Polar metabolites in the mouse cerebellum at 16 versus 3 weeks of age

This comparison covers the cerebellum of PBS-perfused male and female C57BL/6NCrl mice, sampled at 3 weeks (adolescent) and 16 weeks (young adult). Polar metabolites were measured by hydrophilic-interaction liquid chromatography coupled to negative-mode mass spectrometry. Myelination and synaptic maturation continue across this age window.

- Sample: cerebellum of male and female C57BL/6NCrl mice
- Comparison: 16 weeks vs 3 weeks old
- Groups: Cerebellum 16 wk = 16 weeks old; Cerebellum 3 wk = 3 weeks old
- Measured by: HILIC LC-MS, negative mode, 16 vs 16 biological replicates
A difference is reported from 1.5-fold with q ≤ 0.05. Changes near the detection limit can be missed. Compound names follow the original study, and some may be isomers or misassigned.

Of 186 compounds compared, 16 were higher and 11 lower in “Cerebellum 16 wk” than in “Cerebellum 3 wk”.

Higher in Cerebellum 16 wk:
molecule	fold_change	replicates_agreeing
ADP-ribose	11×	15/16
2-Phosphoglyceric acid	4.2×	15/16
Cholesterol sulfate	3.4×	16/16
Fucose 1-phosphate	2.6×	16/16
NAD+	2.5×	16/16
13,14-Dihydro-15-keto-PGE2	2.4×	15/16
3-Hydroxybenzyl alcohol	2.2×	12/16
3'-AMP	2.2×	15/16
Carnosine	2×	14/16
Vanillylmandelic acid	1.9×	16/16
4-Hydroxyphenyllactic acid	1.7×	15/16
N-Acetylcysteine	1.7×	15/16
Hexose phosphate	1.7×	14/16
Adenine	1.6×	16/16
Glycerol 3-phosphate	1.6×	15/16
UMP	1.5×	15/16

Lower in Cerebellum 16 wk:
metabolite	fold_change	replicates_agreeing
Hypotaurine	6×	16/16
Valyl-Asparagine	4.4×	16/16
Cytidine	3.6×	16/16
Uracil	2.5×	16/16
Thr-Gly	2.2×	16/16
Inosine	2×	15/16
Hypoxanthine	2×	15/16
Cystathionine	1.9×	16/16
Guanosine	1.7×	15/16
Thr-Ala	1.7×	14/16
N-Acetylglucosamine 6-phosphate	1.6×	15/16

Cholesterol sulfate is higher in adult cerebellum; this sulfated sterol is associated with myelin. ADP-ribose and NAD+ also rise, while hypotaurine, cytidine, uracil and purine nucleosides fall.